== PRC1 Protein regulator of cytokinesis 1, Sus scrofa ==

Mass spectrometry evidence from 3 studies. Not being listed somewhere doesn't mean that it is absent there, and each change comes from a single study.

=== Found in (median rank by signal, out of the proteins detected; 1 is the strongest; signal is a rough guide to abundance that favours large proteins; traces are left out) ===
- granulosa cells | no. 1400 of 3100 (1 study)
- pancreatic ductal organoids | no. 2800 of 8300 (1 study)
- anterior pituitary cells | no. 2800 of 6400 (1 study)